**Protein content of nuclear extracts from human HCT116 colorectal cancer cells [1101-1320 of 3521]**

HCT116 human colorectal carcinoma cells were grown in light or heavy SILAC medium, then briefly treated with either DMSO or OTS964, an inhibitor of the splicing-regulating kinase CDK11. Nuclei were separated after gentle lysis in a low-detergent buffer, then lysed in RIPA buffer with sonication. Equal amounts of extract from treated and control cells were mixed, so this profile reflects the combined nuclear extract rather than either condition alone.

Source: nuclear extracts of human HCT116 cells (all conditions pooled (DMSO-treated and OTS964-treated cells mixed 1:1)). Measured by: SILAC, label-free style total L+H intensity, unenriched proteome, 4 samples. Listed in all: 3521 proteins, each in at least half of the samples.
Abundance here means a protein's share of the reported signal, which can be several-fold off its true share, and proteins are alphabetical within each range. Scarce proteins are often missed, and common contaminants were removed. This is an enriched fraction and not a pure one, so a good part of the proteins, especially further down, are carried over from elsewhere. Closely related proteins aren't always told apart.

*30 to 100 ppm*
  AATF	annotated in: nucleus and nucleolus
  ABCE1	annotated in: cytoplasm and mitochondrion
  ABHD11	annotated in: mitochondrion
  ACAD9	annotated in: mitochondrion
  ACADM	annotated in: mitochondrion
  ACTBL2	annotated in: cytoplasm and cytoskeleton
  ADNP	annotated in: nucleus and chromosome
  AHCTF1	annotated in: cytoplasm and nucleus
  AIMP1	annotated in: nucleus and cytoplasm
  AK4	annotated in: mitochondrion
  ALDH2	annotated in: mitochondrion
  ALDH3A2	annotated in: microsome membrane and endoplasmic reticulum
  ALDH9A1	annotated in: cytoplasm and cytosol
  AP1B1	annotated in: Golgi and cytoplasmic vesicle
  AP1G1	annotated in: Golgi and cytoplasmic vesicle
  AP2M1	annotated in: cell membrane and membrane
  APEH	annotated in: cytoplasm
  APRT	annotated in: cytoplasm
  AQR	annotated in: nucleus and nucleoplasm
  ARL8A	annotated in: late endosome membrane and lysosome
  ARPC3	annotated in: cytoplasm and cytoskeleton
  ATAD1	annotated in: mitochondrion and peroxisome
  ATAD3B	annotated in: mitochondrion
  ATP5F1EP2/ATP5F1E	annotated in: mitochondrion
  ATP5MF	annotated in: mitochondrion
  ATP6V1A	annotated in: cytoplasm and cytosol
  BCCIP	annotated in: nucleus and cytoplasm
  BLVRB	annotated in: cytoplasm
  CCDC86	annotated in: nucleus and chromosome
  CD9	annotated in: cell membrane and membrane
  CDC73	annotated in: nucleus
  CDH3	annotated in: cell membrane
  CDK1	annotated in: nucleus and cytoplasm
  CDK11B	annotated in: cytoplasm and nucleus
  CHTOP	annotated in: nucleus and nucleolus
  CISD2	annotated in: endoplasmic reticulum and mitochondrion
  CLPP	annotated in: mitochondrion
  CLPTM1	annotated in: membrane
  COPS3	annotated in: cytoplasm and nucleus
  COPS6	annotated in: nucleus and cytoplasm
  CPSF2	annotated in: nucleus
  CSTF1	annotated in: nucleus
  CTBP1	annotated in: cytoplasm and nucleus
  CTNNBL1	annotated in: nucleus and cytoplasm
  CTPS1	annotated in: cytoplasm and cytosol
  CTTN	annotated in: cytoplasm and cytoskeleton
  CUL1
  CYP51A1	annotated in: endoplasmic reticulum and microsome membrane
  CYRIB	annotated in: membrane and mitochondrion
  DCAF13	annotated in: nucleus and nucleolus
  DDX27	annotated in: nucleus and nucleolus
  DECR1	annotated in: mitochondrion
  DHCR7	annotated in: endoplasmic reticulum
  DIMT1	annotated in: nucleus and nucleoplasm
  DNAJA2	annotated in: membrane
  DNAJA3	annotated in: mitochondrion and cytoplasm
  DNAJC8	annotated in: nucleus
  DNM1L	annotated in: cytoplasm and cytosol
  DPM1	annotated in: endoplasmic reticulum
  DPY30	annotated in: nucleus and Golgi
  DRG1	annotated in: nucleus and cytoplasm
  DUT	annotated in: nucleus and mitochondrion
  EBP	annotated in: endoplasmic reticulum and nucleus
  ECH1	annotated in: mitochondrion and peroxisome
  EIF4E	annotated in: cytoplasm and p-body
  EPPK1	annotated in: cytoplasm and cytoskeleton
  ESRP1	annotated in: nucleus
  ESYT2	annotated in: cell membrane and endoplasmic reticulum
  EXOSC2	annotated in: cytoplasm and nucleus
  EXOSC3	annotated in: cytoplasm and nucleus
  EXOSC7	annotated in: nucleus and nucleolus
  FAM98B	annotated in: nucleus and cytoplasm
  FBLL1	annotated in: nucleus and nucleolus
  FKBP1A	annotated in: cytoplasm and cytosol
  GCSH	annotated in: mitochondrion
  GET3	annotated in: cytoplasm and endoplasmic reticulum
  GORASP2	annotated in: Golgi and endoplasmic reticulum
  GPS1	annotated in: cytoplasm and nucleus
  GRB2	annotated in: nucleus and cytoplasm
  GRWD1	annotated in: nucleus and nucleolus
  GSPT1
  GTF2F1	annotated in: nucleus
  GTF2F2	annotated in: nucleus
  HAT1	annotated in: nucleus and mitochondrion
  HDAC2	annotated in: nucleus and cytoplasm
  HDGFL2	annotated in: nucleus and cytoplasm
  HK1	annotated in: mitochondrion and cytoplasm
  HLA-C	annotated in: cell membrane and endoplasmic reticulum
  HM13	annotated in: endoplasmic reticulum and membrane
  HMGB3	annotated in: nucleus and chromosome
  HPRT1	annotated in: cytoplasm
  HTATSF1	annotated in: nucleus and chromosome
  IDH1	annotated in: cytoplasm and cytosol
  IDH3G	annotated in: mitochondrion
  IFITM3	annotated in: cell membrane and late endosome membrane
  IGF2BP3	annotated in: nucleus and cytoplasm
  IK	annotated in: nucleus and nucleoplasm
  KDM1A	annotated in: nucleus and chromosome
  KPNA6
  LMAN2	annotated in: endoplasmic reticulum and Golgi
  LRRC47
  LSM3	annotated in: nucleus
  LSM4	annotated in: nucleus
  LSM8	annotated in: nucleus
  MAK16	annotated in: nucleus and nucleolus
  MANF	annotated in: secreted and endoplasmic reticulum
  MAT2B
  METAP2	annotated in: cytoplasm
  MGST3	annotated in: mitochondrion
  MPHOSPH10	annotated in: nucleus and nucleolus
  MRPL15	annotated in: mitochondrion
  MRPL19	annotated in: mitochondrion
  MRPL3	annotated in: mitochondrion
  MRPL38	annotated in: mitochondrion
  MRPL39	annotated in: mitochondrion
  MRPL44	annotated in: mitochondrion
  MRPL46	annotated in: mitochondrion
  MRPS23	annotated in: mitochondrion
  MRPS31	annotated in: mitochondrion
  MRPS34	annotated in: mitochondrion
  MRPS5	annotated in: mitochondrion
  MSH2	annotated in: nucleus and chromosome
  MSH6	annotated in: nucleus and chromosome
  MT-ATP6	annotated in: mitochondrion
  MTA1	annotated in: nucleus and cytoplasm
  MVP	annotated in: cytoplasm and nucleus
  NAP1L4	annotated in: nucleus and cytoplasm
  NDUFB9	annotated in: mitochondrion
  NDUFS8	annotated in: mitochondrion
  NDUFV2	annotated in: mitochondrion
  NHERF1	annotated in: cytoplasm and apical cell membrane
  NHP2	annotated in: nucleus and nucleolus
  NLN	annotated in: mitochondrion and cytoplasm
  NMT1	annotated in: cytoplasm and cytosol
  NOL10	annotated in: nucleus and nucleolus
  NOP16	annotated in: nucleus and nucleolus
  NSUN5	annotated in: nucleus and nucleolus
  NUP54	annotated in: nucleus and nuclear pore complex
  NUP85	annotated in: nucleus and nuclear pore complex
  OSBPL8	annotated in: endoplasmic reticulum and nucleus
  PAFAH1B2	annotated in: cytoplasm
  PDCD6	annotated in: endoplasmic reticulum and cytoplasmic vesicle
  PFKM	annotated in: cytoplasm
  PHF5A	annotated in: nucleus
  PLS3	annotated in: cytoplasm
  PNPT1	annotated in: cytoplasm and mitochondrion
  POLR1G	annotated in: nucleus and nucleolus
  POLR2A	annotated in: nucleus and cytoplasm
  POP1	annotated in: nucleus and nucleolus
  PPAN	annotated in: nucleus and nucleolus
  PPID	annotated in: cytoplasm and nucleus
  PPIG	annotated in: nucleus
  PPM1H	annotated in: nucleus and cytoplasm
  PPP1CB	annotated in: cytoplasm and nucleus
  PRDX4	annotated in: cytoplasm and endoplasmic reticulum
  PRP4K	annotated in: nucleus and chromosome
  PSAP	annotated in: lysosome and secreted
  PTPN1	annotated in: endoplasmic reticulum
  PYGB
  RAB18	annotated in: endoplasmic reticulum and Golgi
  RAB1B	annotated in: cytoplasm and membrane
  RBM10	annotated in: nucleus
  RBM12	annotated in: nucleus
  RBM17	annotated in: nucleus
  RBM26
  RDH11	annotated in: endoplasmic reticulum
  RFC3	annotated in: nucleus
  RPA3	annotated in: nucleus
  RPF1	annotated in: nucleus and nucleolus
  RPRD1B	annotated in: nucleus
  RPS29	annotated in: cytoplasm and cytosol
  RRM1	annotated in: cytoplasm
  RRP1	annotated in: nucleus and nucleolus
  S100A13	annotated in: cytoplasm and secreted
  SDHB	annotated in: mitochondrion
  SEC11A	annotated in: endoplasmic reticulum
  SEC61B	annotated in: endoplasmic reticulum
  SECISBP2L
  SF3B6	annotated in: nucleus
  SGPL1	annotated in: endoplasmic reticulum
  SIN3A	annotated in: nucleus and nucleolus
  SLC16A3	annotated in: cell membrane and basolateral cell membrane
  SLC25A22	annotated in: mitochondrion
  SLC25A24	annotated in: mitochondrion
  SMARCE1	annotated in: nucleus
  SMS
  SRM
  SRP54	annotated in: nucleus and cytoplasm
  STK39	annotated in: cytoplasm and nucleus
  STRBP	annotated in: cytoplasm
  STT3B	annotated in: endoplasmic reticulum
  SUCLA2	annotated in: mitochondrion
  SUCLG1	annotated in: mitochondrion
  SUMO1	annotated in: nucleus and cytoplasm
  TAGLN2
  TBL2
  TIMM50	annotated in: mitochondrion and nucleus
  TM9SF2	annotated in: endosome membrane and Golgi
  TMA16	annotated in: nucleus
  TMED9	annotated in: endoplasmic reticulum and Golgi
  TMEM43	annotated in: endoplasmic reticulum and nucleus
  TSFM	annotated in: mitochondrion
  TUBA1A/TUBA3D/TUBA3C/…	annotated in: cytoplasm and cytoskeleton
  TUBB3	annotated in: cytoplasm and cytoskeleton
  TXNL1	annotated in: cytoplasm and nucleus
  UBE2M
  UQCRB	annotated in: mitochondrion
  USO1	annotated in: cytoplasm and cytosol
  UTP14A	annotated in: nucleus and nucleolus
  UTP4	annotated in: nucleus and nucleolus
  VAPB	annotated in: endoplasmic reticulum
  VPS29	annotated in: cytoplasm and membrane
  WDR5	annotated in: nucleus
  WDR74	annotated in: nucleus and nucleolus
  WDR82	annotated in: nucleus and chromosome
  YARS2	annotated in: mitochondrion
  YTHDF2	annotated in: cytoplasm and cytosol
  ZC3H14	annotated in: nucleus and cytoplasm
  ZFR	annotated in: nucleus and cytoplasm
  ZNF326	annotated in: nucleus